== Plasma metabolome of obese adults with peripheral neuropathy compared with lean adults ==

EDTA plasma from obese adults diagnosed with peripheral neuropathy was compared with plasma from lean adults without neuropathy, using untargeted liquid chromatography–tandem mass spectrometry. Peripheral neuropathy is a frequent complication of obesity and the metabolic syndrome. The groups also differ in diet, lifestyle and medication.

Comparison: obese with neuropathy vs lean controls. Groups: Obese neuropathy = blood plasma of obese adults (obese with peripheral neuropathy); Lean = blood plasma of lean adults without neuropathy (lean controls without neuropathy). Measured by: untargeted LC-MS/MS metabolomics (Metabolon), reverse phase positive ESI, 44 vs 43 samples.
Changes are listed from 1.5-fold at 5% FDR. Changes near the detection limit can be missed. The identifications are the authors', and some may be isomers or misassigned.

Of 798 compounds tested, 41 were higher and 46 lower in “Obese neuropathy” than in “Lean”.

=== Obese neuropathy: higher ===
• Metabolonic lactone sulfate [2.8-fold, 40/44 agree]
• Deoxycholic acid sulfate (tentative) [2.7-fold, 33/44 agree]
• Formiminoglutamic acid [2.5-fold, 42/44 agree]
• Hydantoin-5-propionic acid [2.3-fold, 41/44 agree]
• CAR 4:0;OH [2.2-fold, 40/44 agree]
• gamma-Glutamylvaline [2.2-fold, 43/44 agree]
• Deoxycholic acid glucuronide [2.2-fold, 38/44 agree]
• Glutamic acid [2.1-fold, 43/44 agree]
• CAR 6:0;DC [2.1-fold, 39/44 agree]
• 1-Carboxyethylleucine [2-fold, 35/44 agree]
• Quinolinic acid [2-fold, 39/44 agree]
• Cortolone glucuronide [1.9-fold, 42/44 agree]
• 11beta-Hydroxyandrosterone glucuronide [1.9-fold, 38/44 agree]
• 5-(Galactosylhydroxy)lysine [1.9-fold, 35/44 agree]
• 5-Hydroxylysine [1.9-fold, 39/44 agree]
• Hexanoylglutamine [1.8-fold, 35/44 agree]
• 2-Aminoadipic acid [1.8-fold, 40/44 agree]
• gamma-Glutamylisoleucine (tentative) [1.8-fold, 44/44 agree]
• Glycocholic acid [1.7-fold, 31/44 agree]
• 1-Carboxyethylvaline [1.7-fold, 36/44 agree]
• gamma-Glutamylglutamic acid [1.7-fold, 43/44 agree]
• 3-Hydroxyadipic acid (tentative) [1.7-fold, 34/44 agree]
• Orotidine [1.7-fold, 40/44 agree]
• Mannose [1.7-fold, 43/44 agree]
• Mannonic acid (tentative) [1.7-fold, 44/44 agree]
• 5'-Methylthioadenosine [1.7-fold, 42/44 agree]
• 3-Hydroxysebacic acid [1.7-fold, 34/44 agree]
• N4-Acetylcytidine [1.7-fold, 33/44 agree]
• Spermine [1.7-fold, 33/44 agree]
• 1-Carboxyethylphenylalanine [1.6-fold, 40/44 agree]
• 8-Methoxykynurenic acid [1.6-fold, 36/44 agree]
• Decadienedioic acid (tentative) [1.6-fold, 37/44 agree]
• Picolinoylglycine [1.6-fold, 40/44 agree]
• 2-Hydroxybutyric acid or 2-Hydroxyisobutyric acid [1.6-fold, 36/44 agree]
• Trimethylamine N-oxide [1.6-fold, 39/44 agree]
• CAR 5:0 [1.6-fold, 38/44 agree]
• FA 7:1;DC (tentative) [1.6-fold, 35/44 agree]
• gamma-Glutamyltyrosine [1.5-fold, 35/44 agree]
• Succinylcarnitine [1.5-fold, 41/44 agree]
• 2-Oxobutyric acid [1.5-fold, 37/44 agree]
• Hydroxyasparagine (tentative) [1.5-fold, 43/44 agree]

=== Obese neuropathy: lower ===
• Guanidoacetic acid [4.7-fold, 37/44 agree]
• Cinnamoylglycine [3.8-fold, 39/44 agree]
• Indolepropionic acid [3.5-fold, 38/44 agree]
• beta-Cryptoxanthin [3.4-fold, 43/44 agree]
• 3-Phenylpropanoic acid [3.3-fold, 38/44 agree]
• Hydroxy-CMPF (tentative) [3.1-fold, 35/44 agree]
• beta-Sitosterol [3-fold, 41/44 agree]
• Ethyl alpha-glucopyranoside [3-fold, 37/44 agree]
• Linoleoylcholine (tentative) [2.9-fold, 41/44 agree]
• Ethylparaben sulfate [2.8-fold, 38/44 agree]
• Stearoylcholine (tentative) [2.5-fold, 39/44 agree]
• Docosahexaenoylcholine [2.5-fold, 36/44 agree]
• Oleoylcholine [2.5-fold, 40/44 agree]
• Methyl glucopyranoside [2.5-fold, 41/44 agree]
• 4-Ethylcatechol sulfate [2.5-fold, 35/44 agree]
• 7-Methylxanthine [2.4-fold, 33/44 agree]
• Palmitoylcholine [2.4-fold, 38/44 agree]
• Carotene diol [2.2-fold, 43/44 agree]
• 4-Hydroxycoumarin [2.2-fold, 36/44 agree]
• 14-HDoHE or 17-HDoHE [2.1-fold, 39/44 agree]
• 3-Methylxanthine [2.1-fold, 33/44 agree]
• Glycerophosphoinositol (tentative) [2.1-fold, 34/44 agree]
• Glycohyocholic acid [2-fold, 39/44 agree]
• Tryptophan betaine [2-fold, 34/44 agree]
• Propionylglycine [2-fold, 40/44 agree]
• Theobromine [1.9-fold, 32/44 agree]
• Dihomo-linolenoylcholine [1.8-fold, 36/44 agree]
• 4-Allylphenol sulfate [1.8-fold, 33/44 agree]
• 5alpha-Pregnane-3beta,20alpha-diol monosulfate [1.8-fold, 36/44 agree]
• 4-Acetylphenol sulfate [1.8-fold, 36/44 agree]
• 12,13-DiHOME [1.8-fold, 33/44 agree]
• LPS 18:1 [1.8-fold, 33/44 agree]
• N-Acetylglycine [1.7-fold, 39/44 agree]
• Phytanic acid [1.7-fold, 39/44 agree]
• 5alpha-Pregnane-3beta,20beta-diol monosulfate [1.7-fold, 39/44 agree]
• Arachidonoylcholine [1.7-fold, 34/44 agree]
• Butyrylglycine [1.7-fold, 37/44 agree]
• Epiandrosterone sulfate [1.7-fold, 32/44 agree]
• Glycerophosphocholine [1.7-fold, 37/44 agree]
• Pregnanediol-3-glucuronide [1.7-fold, 33/44 agree]
• CAR 20:0 (tentative) [1.6-fold, 40/44 agree]
• gamma-Glutamylglycine [1.6-fold, 40/44 agree]
• Glycine [1.6-fold, 42/44 agree]
• Eicosanedioic acid [1.6-fold, 33/44 agree]
• 9,10-DiHOME [1.5-fold, 34/44 agree]
• Pimeloylcarnitine or 3-Methyladipoylcarnitine [1.5-fold, 32/44 agree]

Guanidinoacetate, the precursor of creatine, shows the largest drop, together with diet- and microbiota-derived compounds such as cinnamoylglycine, indolepropionic acid and carotenoids, and long-chain acylcholines. Glutamate, gamma-glutamyl amino acids, formiminoglutamate and bile acid conjugates are higher. Obese people without neuropathy show largely the same shifts, so most of these differences reflect obesity rather than neuropathy itself.